GRXS14 (Monothiol glutaredoxin-S14, chloroplastic), Arabidopsis thaliana [Q84Y95]

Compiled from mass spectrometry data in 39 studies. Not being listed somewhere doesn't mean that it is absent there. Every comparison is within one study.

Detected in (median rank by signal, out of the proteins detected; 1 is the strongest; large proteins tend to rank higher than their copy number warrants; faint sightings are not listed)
leaf — #1000 of 2900 (10 studies, middle half 780 to 1600)
whole plant — #1500 of 4800 (4 studies, 730 to 2100)
seedling — #1600 of 4300 (15 studies, middle half 1000 to 1900)
cultured cells — #1600 of 3500 (1 study)
shoot — #2000 of 4400 (3 studies, 1400 to 2900)
rosette — #2200 of 4600 (2 studies, 1900 to 2400)
cell suspension culture — #2900 of 4800 (1 study)
leaf epidermis — #2600 of 3700 (1 study)
seed — #5000 of 7800 (1 study)

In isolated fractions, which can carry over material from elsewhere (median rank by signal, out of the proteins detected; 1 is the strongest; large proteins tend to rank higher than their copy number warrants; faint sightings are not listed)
cell suspension culture, soluble fraction — #400 of 6000 (1 study)
chloroplasts — #480 of 3700 (1 study)

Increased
24 h white light vs 0 h (etiolated), in whole seedlings of Arabidopsis thaliana Col-0 grown 3 days in the dark: 4× (n=3)
48 h white light vs 0 h (etiolated), in whole seedlings of Arabidopsis thaliana Col-0 grown 3 days in the dark: 5.2× (n=3)
72 h white light vs 0 h (etiolated), in whole seedlings of Arabidopsis thaliana Col-0 grown 3 days in the dark: 5.5× (n=3)
96 h white light vs 0 h (etiolated), in whole seedlings of Arabidopsis thaliana Col-0 grown 3 days in the dark: 4.9× (n=3)

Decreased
pNHP1 line vs wild type, in leaves of 28-day-old Arabidopsis thaliana plants: 1.5× (n=3)
150 mM NaCl for 2 days vs untreated, in Col-0, in seedlings of Arabidopsis thaliana Col-0: 2× (n=3)
nitrogen starvation vs control with nitrogen, in Arabidopsis thaliana Col-0 plants: 1.9× (n=4)
carbon starvation vs control with carbon, in atg5 knockout, in Arabidopsis thaliana plants: 1.7× (n=4)
nitrogen starvation vs control with nitrogen, in atg5 knockout, in Arabidopsis thaliana plants: 3× (n=4)
carbon starvation vs control with carbon, in atg7 knockout, in Arabidopsis thaliana plants: 1.8× (n=4); this study has 3 more such comparisons